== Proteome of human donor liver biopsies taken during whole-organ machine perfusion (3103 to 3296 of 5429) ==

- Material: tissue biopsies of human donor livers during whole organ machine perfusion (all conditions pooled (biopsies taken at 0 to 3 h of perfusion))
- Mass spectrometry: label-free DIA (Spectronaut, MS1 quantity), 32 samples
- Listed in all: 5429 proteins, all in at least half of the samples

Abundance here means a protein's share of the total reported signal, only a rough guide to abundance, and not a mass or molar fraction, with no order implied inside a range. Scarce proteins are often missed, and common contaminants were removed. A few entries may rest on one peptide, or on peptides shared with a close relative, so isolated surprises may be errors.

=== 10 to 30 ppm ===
AAMDC; ABHD3; ABI1; ADAMTS7; AGMO; AIFM2; ALYREF; AP3S1; APOC4; ARFGAP1; ARMC10; ASB9; ATG16L1; ATP9A; ATXN2L; B4GALT1; BAG6; BAIAP2L1; BCAP29; BOK; BOLA2; BPNT2; BRI3BP; BZW2; C1RL.
CAMK1; CAPG; CASP1; CCDC134; CCDC93; CCS; CD2AP; CD38; CDH5; CERT1; CHCHD5; CHLSN; CHMP3; CIAO3; CIAPIN1; CLC; CNOT1; COL4A1; COX15; CPM; CRELD1; CSNK2B; CUL3; CYP4F22; DDAH2.
DGUOK; DIS3; DNAJC5; DTYMK; EDC4; ELOVL5; ELP1; EML3; EPB41L5; EPHA2; ERBB2; ERGIC3; ERMP1; EXOC5; FAF1; FAM120C; FAS; FBN1; FCN2; FLVCR2; FMC1; FXR1; GAR1; GAS2; GLRX5.
GSTA4; GSTM4; HACD2; HIKESHI; HSD17B14; IFIT1; IGFBP7; KGD4; KLC4; LAMA4; LIPC; LPGAT1; LSM2; LYRM7; MAN1C1; MAN2B1; MAN2B2; MBOAT7; MCUR1; MPZL1; MRPL21; MRPS12; MRPS26; MRRF; MT-ND4.
MT-ND6; MT1B; MTA2; MYD88; MYO1E; NAA50; NADSYN1; NAE1; NAGA; NCBP1; NCOA7; NDUFAF2; NDUFB8; NEK7; NFKB1; NGDN; NHERF1; NRBP1; NUDCD3; NUDT2; NUP133; NUP43; OAS2; PALM3; PCNP.
PI4K2A; PIK3R1; PKN2; PLBD2; PLEK; PNN; POGLUT1; PPIH; PPP2R5A; PPP2R5E; PPP4C; PPP4R1; PRRC2C; PSMD10; PSMG2; PSPC1; PTGIS; PTPN2; RAD50; RBMXL1; RDH13; RFT1; RHOD; RIOX2; RNASE4.
S100A12; SCAMP1; SEMA5B; SFXN4; SIRT2; SKIC3; SLC25A42; SLC5A6; SMAP2; SMC3; SOAT1; SPAG9; SRSF5; ST3GAL6; STAT5B; STAT6; STRBP; SWAP70; TAP2; TAPT1; TCEA3; TJP1; TMEM106B; TMOD3; TMX3.
TNPO3; TNS3; TRA2B; TRABD; TRAPPC5; TSPAN14; TSPAN6; UBE2J1; UBE2O; UBE2Z; UFM1; USP11; USP39; VAMP7; WDR26; WFS1; XRN2; ZC3H15; ZZEF1.